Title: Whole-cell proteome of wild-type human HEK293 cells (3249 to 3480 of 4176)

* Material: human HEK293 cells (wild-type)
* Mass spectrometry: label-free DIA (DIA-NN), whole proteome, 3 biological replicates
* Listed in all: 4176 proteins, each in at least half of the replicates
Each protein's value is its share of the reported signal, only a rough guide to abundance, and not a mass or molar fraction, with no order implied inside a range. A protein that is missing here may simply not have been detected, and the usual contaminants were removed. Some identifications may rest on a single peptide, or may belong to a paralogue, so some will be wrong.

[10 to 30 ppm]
* AARSD1 – Alanyl-tRNA editing protein Aarsd1 [Q9BTE6]
* ABHD17A – Alpha/beta hydrolase domain-containing protein 17A [Q96GS6]
* ACAP2 – Arf-GAP with coiled-coil, ANK repeat and PH domain-containing protein 2 [Q15057]
* ACY1 – Aminoacylase-1 [Q03154]
* AFF1 – AF4/FMR2 family member 1 [P51825]
* AFG2A – ATPase family gene 2 protein homolog A [Q8NB90]
* AGAP3 – Arf-GAP with GTPase, ANK repeat and PH domain-containing protein 3 [Q96P47]
* AK4 – Adenylate kinase 4, mitochondrial [P27144]
* AKAP8 – A-kinase anchor protein 8 [O43823]
* ALDH5A1 – Succinate-semialdehyde dehydrogenase, mitochondrial [P51649]
* ARL6IP1 – ADP-ribosylation factor-like protein 6-interacting protein 1 [Q15041]
* ASS1 – Argininosuccinate synthase [P00966]
* ATP13A3 – Polyamine-transporting ATPase 13A3 [Q9H7F0]
* ATP2B4 – Plasma membrane calcium-transporting ATPase 4 [P23634]
* ATP2C1 – Calcium-transporting ATPase type 2C member 1 [P98194]
* ATP5MF – ATP synthase F(0) complex subunit f, mitochondrial [P56134]
* ATP5MK – ATP synthase F(0) complex subunit k, mitochondrial [Q96IX5]
* AZI2 – 5-azacytidine-induced protein 2 [Q9H6S1]
* BAIAP2L1 – BAR/IMD domain-containing adapter protein 2-like 1 [Q9UHR4]
* BAZ1A – Bromodomain adjacent to zinc finger domain protein 1A [Q9NRL2]
* BCCIP – BRCA2 and CDKN1A-interacting protein [Q9P287]
* BCL2L1 – Bcl-2-like protein 1 [Q07817]
* BCL9L – B-cell CLL/lymphoma 9-like protein [Q86UU0]
* BPTF – Nucleosome-remodeling factor subunit BPTF [Q12830]
* C1orf50 – Uncharacterized protein C1orf50 [Q9BV19]
* C2orf49 – Ashwin [Q9BVC5]
* CAMK2D – Calcium/calmodulin-dependent protein kinase type II subunit delta [Q13557]
* CAMKK2 – Calcium/calmodulin-dependent protein kinase kinase 2 [Q96RR4]
* CAT – Catalase [P04040]
* CCDC186 – Coiled-coil domain-containing protein 186 [Q7Z3E2]
* CDC34 – Ubiquitin-conjugating enzyme E2 R1 [P49427]
* CDK12 – Cyclin-dependent kinase 12 [Q9NYV4]
* CENPB – Major centromere autoantigen B [P07199]
* CHTF18 – Chromosome transmission fidelity protein 18 homolog [Q8WVB6]
* CIT – Citron Rho-interacting kinase [O14578]
* COG7 – Conserved oligomeric Golgi complex subunit 7 [P83436]
* COMMD1 – COMM domain-containing protein 1 [Q8N668]
* COPS7A – COP9 signalosome complex subunit 7a [Q9UBW8]
* CPT2 – Carnitine O-palmitoyltransferase 2, mitochondrial [P23786]
* CSNK1G2 – Casein kinase I isoform gamma-2 [P78368]
* CSPP1 – Centrosome and spindle pole-associated protein 1 [Q1MSJ5]
* CYBRD1 – Plasma membrane ascorbate-dependent reductase CYBRD1 [Q53TN4]
* DAB2 – Disabled homolog 2 [P98082]
* DCPS – m7GpppX diphosphatase [Q96C86]
* DESI1 – Desumoylating isopeptidase 1 [Q6ICB0]
* DGCR8 – Microprocessor complex subunit DGCR8 [Q8WYQ5]
* DHRS7 – Dehydrogenase/reductase SDR family member 7 [Q9Y394]
* DHX29 – ATP-dependent RNA helicase DHX29 [Q7Z478]
* DHX38 – Pre-mRNA-splicing factor ATP-dependent RNA helicase PRP16 [Q92620]
* DMTN – Dematin [Q08495]
* DPP9 – Dipeptidyl peptidase 9 [Q86TI2]
* ECI2 – Enoyl-CoA delta isomerase 2 [O75521]
* ELMOD2 – ELMO domain-containing protein 2 [Q8IZ81]
* EPHX1 – Epoxide hydrolase 1 [P07099]
* ERAP1 – Endoplasmic reticulum aminopeptidase 1 [Q9NZ08]
* ERCC6 – DNA excision repair protein ERCC-6 [Q03468]
* ETFDH – Electron transfer flavoprotein-ubiquinone oxidoreductase, mitochondrial [Q16134]
* EXOSC2 – Exosome complex component RRP4 [Q13868]
* FBLIM1 – Filamin-binding LIM protein 1 [Q8WUP2]
* FECH – Ferrochelatase, mitochondrial [P22830]
* FHL1 – Four and a half LIM domains protein 1 [Q13642]
* FHL2 – Four and a half LIM domains protein 2 [Q14192]
* FLOT2 – Flotillin-2 [Q14254]
* FNTA – Protein farnesyltransferase/geranylgeranyltransferase type-1 subunit alpha [P49354]
* GABPA – GA-binding protein alpha chain [Q06546]
* GALM – Galactose mutarotase [Q96C23]
* GHDC – GH3 domain-containing protein [Q8N2G8]
* GLUL – Glutamine synthetase [P15104]
* GNA14 – Guanine nucleotide-binding protein subunit alpha-14 [O95837]
* GNAI2 – Guanine nucleotide-binding protein G(i) subunit alpha-2 [P04899]
* GNPDA1 – Glucosamine-6-phosphate deaminase 1 [P46926]
* GOLGA3 – Golgin subfamily A member 3 [Q08378]
* GOLIM4 – Golgi integral membrane protein 4 [O00461]
* GPD1L – Glycerol-3-phosphate dehydrogenase 1-like protein [Q8N335]
* GPD2 – Glycerol-3-phosphate dehydrogenase, mitochondrial [P43304]
* GPSM1 – G-protein-signaling modulator 1 [Q86YR5]
* HAUS5 – HAUS augmin-like complex subunit 5 [O94927]
* HEXA – Beta-hexosaminidase subunit alpha [P06865]
* HEXIM1 – Protein HEXIM1 [O94992]
* HLTF – Helicase-like transcription factor [Q14527]
* HMBS – Porphobilinogen deaminase [P08397]
* HTATIP2 – Protein HTATIP2 [Q9BUP3]
* ICE2 – Little elongation complex subunit 2 [Q659A1]
* IMPA2 – Inositol monophosphatase 2 [O14732]
* INA – Alpha-internexin [Q16352]
* INPP4A – Inositol polyphosphate-4-phosphatase type I A [Q96PE3]
* IRF2BP2 – Interferon regulatory factor 2-binding protein 2 [Q7Z5L9]
* ISOC1 – Isochorismatase domain-containing protein 1 [Q96CN7]
* ITGA5 – Integrin alpha-5 [P08648]
* ITPA – Inosine triphosphate pyrophosphatase [Q9BY32]
* ITPKB – Inositol-trisphosphate 3-kinase B [P27987]
* JUN – Transcription factor Jun [P05412]
* JUP – Junction plakoglobin [P14923]
* KANK1 – KN motif and ankyrin repeat domain-containing protein 1 [Q14678]
* KIF20A – Kinesin-like protein KIF20A [O95235]
* KIF21A – Kinesin-like protein KIF21A [Q7Z4S6]
* LIMS1 – LIM and senescent cell antigen-like-containing domain protein 1 [P48059]
* LRRC1 – Leucine-rich repeat-containing protein 1 [Q9BTT6]
* LRRFIP2 – Leucine-rich repeat flightless-interacting protein 2 [Q9Y608]
* LRWD1 – Leucine-rich repeat and WD repeat-containing protein 1 [Q9UFC0]
* MAP1S – Microtubule-associated protein 1S [Q66K74]
* MAP2 – Microtubule-associated protein 2 [P11137]
* MAP2K2 – Dual specificity mitogen-activated protein kinase kinase 2 [P36507]
* MAPK13 – Mitogen-activated protein kinase 13 [O15264]
* MAPK14 – Mitogen-activated protein kinase 14 [Q16539]
* MARS2 – Methionine--tRNA ligase, mitochondrial [Q96GW9]
* MECP2 – Methyl-CpG-binding protein 2 [P51608]
* MED13 – Mediator of RNA polymerase II transcription subunit 13 [Q9UHV7]
* MED14 – Mediator of RNA polymerase II transcription subunit 14 [O60244]
* MED17 – Mediator of RNA polymerase II transcription subunit 17 [Q9NVC6]
* MED24 – Mediator of RNA polymerase II transcription subunit 24 [O75448]
* Mgu – Uroporphyrinogen-III synthase [P10746]
* MIS18BP1 – Mis18-binding protein 1 [Q6P0N0]
* MPP1 – 55 kDa erythrocyte membrane protein [Q00013]
* MRFAP1 – MORF4 family-associated protein 1 [Q9Y605]
* MRPL48 – Large ribosomal subunit protein mL48 [Q96GC5]
* MRTFB – Myocardin-related transcription factor B [Q9ULH7]
* MSL2 – E3 ubiquitin-protein ligase MSL2 [Q9HCI7]
* MTF2 – Metal-response element-binding transcription factor 2 [Q9Y483]
* MTFP1 – Mitochondrial fission process protein 1 [Q9UDX5]
* MTO1 – 5-taurinomethyluridine-[tRNA] synthase subunit MTO1, mitochondrial [Q9Y2Z2]
* MTRR – Methionine synthase reductase [Q9UBK8]
* MZT2A – Mitotic-spindle organizing protein 2A [Q6P582]
* NAA20 – N-alpha-acetyltransferase 20 [P61599]
* NEXN – Nexilin [Q0ZGT2]
* NFKB1 – Nuclear factor NF-kappa-B p105 subunit [P19838]
* NFS1 – Cysteine desulfurase [Q9Y697]
* NLN – Neurolysin, mitochondrial [Q9BYT8]
* NME7 – Nucleoside diphosphate kinase homolog 7 [Q9Y5B8]
* NR2F1 – COUP transcription factor 1 [P10589]
* NRAS – GTPase NRas [P01111]
* NSRP1 – Nuclear speckle splicing regulatory protein 1 [Q9H0G5]
* NUBP2 – Cytosolic Fe-S cluster assembly factor NUBP2 [Q9Y5Y2]
* NUDCD3 – NudC domain-containing protein 3 [Q8IVD9]
* NUDT11 – Diphosphoinositol polyphosphate phosphohydrolase 3-beta [Q96G61]
* NUDT21 – Cleavage and polyadenylation specificity factor subunit 5 [O43809]
* NXT2 – NTF2-related export protein 2 [Q9NPJ8]
* OCIAD2 – OCIA domain-containing protein 2 [Q56VL3]
* OCRL – Inositol polyphosphate 5-phosphatase OCRL [Q01968]
* OSTF1 – Osteoclast-stimulating factor 1 [Q92882]
* PANK4 – 4'-phosphopantetheine phosphatase [Q9NVE7]
* PBX2 – Pre-B-cell leukemia transcription factor 2 [P40425]
* PCK2 – Phosphoenolpyruvate carboxykinase [GTP], mitochondrial [Q16822]
* PDE4DIP – Myomegalin [Q5VU43]
* PELO – Protein pelota homolog [Q9BRX2]
* PHC3 – Polyhomeotic-like protein 3 [Q8NDX5]
* PHKG2 – Phosphorylase b kinase gamma catalytic chain, liver/testis isoform [P15735]
* PHYH – Phytanoyl-CoA dioxygenase, peroxisomal [O14832]
* PLRG1 – Pleiotropic regulator 1 [O43660]
* POLR2H – DNA-directed RNA polymerases I, II, and III subunit RPABC3 [P52434]
* POLR3C – DNA-directed RNA polymerase III subunit RPC3 [Q9BUI4]
* PPCS – Phosphopantothenate--cysteine ligase [Q9HAB8]
* PPIL4 – Peptidyl-prolyl cis-trans isomerase-like 4 [Q8WUA2]
* PPP3CB – Serine/threonine-protein phosphatase 2B catalytic subunit beta isoform [P16298]
* PPP4R1 – Serine/threonine-protein phosphatase 4 regulatory subunit 1 [Q8TF05]
* PPP6R2 – Serine/threonine-protein phosphatase 6 regulatory subunit 2 [O75170]
* PTBP3 – Polypyrimidine tract-binding protein 3 [O95758]
* PTPN12 – Tyrosine-protein phosphatase non-receptor type 12 [Q05209]
* PYGL – Glycogen phosphorylase, liver form [P06737]
* RAB1A – Ras-related protein Rab-1A [P62820]
* RAB31 – Ras-related protein Rab-31 [Q13636]
* RABGAP1 – Rab GTPase-activating protein 1 [Q9Y3P9]
* RAD23A – UV excision repair protein RAD23 homolog A [P54725]
* RAF1 – RAF proto-oncogene serine/threonine-protein kinase [P04049]
* RBBP6 – E3 ubiquitin-protein ligase RBBP6 [Q7Z6E9]
* RBM6 – RNA-binding protein 6 [P78332]
* RBM8A – RNA-binding protein 8A [Q9Y5S9]
* RBMS1 – RNA-binding motif, single-stranded-interacting protein 1 [P29558]
* RCOR1 – REST corepressor 1 [Q9UKL0]
* RDH11 – Retinol dehydrogenase 11 [Q8TC12]
* REEP5 – Receptor expression-enhancing protein 5 [Q00765]
* RERE – Arginine-glutamic acid dipeptide repeats protein [Q9P2R6]
* REXO1 – RNA exonuclease 1 homolog [Q8N1G1]
* RFLNB – Refilin-B [Q8N5W9]
* RNASET2 – Ribonuclease T2 [O00584]
* RPS26 – Small ribosomal subunit protein eS26 [P62854]
* RPS27 – Small ribosomal subunit protein eS27 [P42677]
* RPS6KB2 – Ribosomal protein S6 kinase beta-2 [Q9UBS0]
* RTF2 – Replication termination factor 2 [Q9BY42]
* SACM1L – Phosphatidylinositol-3-phosphatase SAC1 [Q9NTJ5]
* SASH1 – SAM and SH3 domain-containing protein 1 [O94885]
* SCARF2 – Scavenger receptor class F member 2 [Q96GP6]
* SENP3 – Sentrin-specific protease 3 [Q9H4L4]
* SH3BP4 – SH3 domain-binding protein 4 [Q9P0V3]
* SHROOM3 – Protein Shroom3 [Q8TF72]
* SLC25A12 – Electrogenic aspartate/glutamate antiporter SLC25A12, mitochondrial [O75746]
* SLC35E1 – Solute carrier family 35 member E1 [Q96K37]
* SMARCAL1 – SWI/SNF-related matrix-associated actin-dependent regulator of chromatin subfamily A-like protein 1 [Q9NZC9]
* SMG7 – Nonsense-mediated mRNA decay factor SMG7 [Q92540]
* SMG8 – Nonsense-mediated mRNA decay factor SMG8 [Q8ND04]
* SNCG – Gamma-synuclein [O76070]
* SNTB1 – Beta-1-syntrophin [Q13884]
* SPATA33 – Spermatogenesis-associated protein 33 [Q96N06]
* SPATS2L – SPATS2-like protein [Q9NUQ6]
* SPRYD3 – SPRY domain-containing protein 3 [Q8NCJ5]
* SQOR – Sulfide:quinone oxidoreductase, mitochondrial [Q9Y6N5]
* SQSTM1 – Sequestosome-1 [Q13501]
* SRP19 – Signal recognition particle 19 kDa protein [P09132]
* SRSF2 – Serine/arginine-rich splicing factor 2 [Q01130]
* STK3 – Serine/threonine-protein kinase 3 [Q13188]
* SZRD1 – SUZ RNA-binding domain-containing [Q7Z422]
* TAF13 – Transcription initiation factor TFIID subunit 13 [Q15543]
* TANC2 – Protein TANC2 [Q9HCD6]
* TBCE – Tubulin-specific chaperone E [Q15813]
* TBK1 – Serine/threonine-protein kinase TBK1 [Q9UHD2]
* TBL1XR1 – F-box-like/WD repeat-containing protein TBL1XR1 [Q9BZK7]
* TBRG4 – FAST kinase domain-containing protein 4 [Q969Z0]
* THOC7 – THO complex subunit 7 [Q6I9Y2]
* TMA16 – Translation machinery-associated protein 16 [Q96EY4]
* TMEM263 – Transmembrane protein 263 [Q8WUH6]
* TRUB2 – Pseudouridylate synthase TRUB2, mitochondrial [O95900]
* TSN – Translin [Q15631]
* TTI1 – TELO2-interacting protein 1 homolog [O43156]
* TUSC2 – Tumor suppressor candidate 2 [O75896]
* TYSND1 – Peroxisomal leader peptide-processing protease [Q2T9J0]
* UBA2 – SUMO-activating enzyme subunit 2 [Q9UBT2]
* UBE2S – Ubiquitin-conjugating enzyme E2 S [Q16763]
* UBL7 – Ubiquitin-like protein 7 [Q96S82]
* UQCRC2 – Cytochrome b-c1 complex subunit 2, mitochondrial [P22695]
* UQCRQ – Cytochrome b-c1 complex subunit 8 [O14949]
* USP24 – Ubiquitin carboxyl-terminal hydrolase 24 [Q9UPU5]
* VAMP1 – Vesicle-associated membrane protein 1 [P23763]
* VPS72 – Vacuolar protein sorting-associated protein 72 homolog [Q15906]
* VPS8 – Vacuolar protein sorting-associated protein 8 homolog [Q8N3P4]
* WDR48 – WD repeat-containing protein 48 [Q8TAF3]
* YTHDC2 – 3'-5' RNA helicase YTHDC2 [Q9H6S0]
* ZC3H3 – Zinc finger CCCH domain-containing protein 3 [Q8IXZ2]
* ZDHHC13 – Palmitoyltransferase ZDHHC13 [Q8IUH4]
* ZDHHC20 – Palmitoyltransferase ZDHHC20 [Q5W0Z9]
* ZMYM3 – Zinc finger MYM-type protein 3 [Q14202]
* ZNF286A – Zinc finger protein 286A [Q9HBT8]
* ZNF696 – Zinc finger protein 696 [Q9H7X3]